**Signal peptidase complex subunit 3B (At5g27430) in Arabidopsis thaliana [Q53YF3]**

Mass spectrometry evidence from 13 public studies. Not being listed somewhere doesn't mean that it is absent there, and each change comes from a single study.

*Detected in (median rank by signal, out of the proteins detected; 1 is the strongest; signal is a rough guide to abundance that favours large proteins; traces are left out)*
- mature pollen | #1500 of 3700 (1 study)
- root | #2500 of 7100 (4 studies, 1300 to 3500)
- seedling | #2200 of 4800 (4 studies, 1800 to 3300)
- seed | #3100 of 7800 (1 study)
- whole plant | #4300 of 10000 (1 study)
- shoot | #3800 of 6100 (2 studies, 3600 to 3900)

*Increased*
- nitrogen starvation vs control with nitrogen, in atg5 knockout [Arabidopsis thaliana plants]: 2.1x (n=4)

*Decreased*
- Cvi-0 vs Col-0, imbibed seeds, polysomal fraction [seeds of Arabidopsis thaliana accession Cvi-0 vs seeds of Arabidopsis thaliana accession Col-0]: 2x (n=3)
- 72 h white light vs 0 h (etiolated) [whole seedlings of Arabidopsis thaliana Col-0 grown 3 days in the dark]: 2.4x (n=3)
- 96 h white light vs 0 h (etiolated) [whole seedlings of Arabidopsis thaliana Col-0 grown 3 days in the dark]: 2.6x (n=3)
- carbon starvation vs control with carbon, in atg8 nine-gene mutant [Arabidopsis thaliana plants]: 2.4x (n=4)